# 6,7-dimethyl-8-ribityllumazine synthase (ribH), Haloferax volcanii

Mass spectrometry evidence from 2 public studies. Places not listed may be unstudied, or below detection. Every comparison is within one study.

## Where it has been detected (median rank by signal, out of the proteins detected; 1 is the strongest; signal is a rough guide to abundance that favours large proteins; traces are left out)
cultured cells; #250 of 2200 (1 study)

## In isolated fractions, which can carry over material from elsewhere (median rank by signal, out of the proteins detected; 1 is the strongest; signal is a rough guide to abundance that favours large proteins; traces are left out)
cultured cells, soluble fraction; #140 of 2200 (1 study)
cultured cells, membranes; #300 of 2200 (1 study)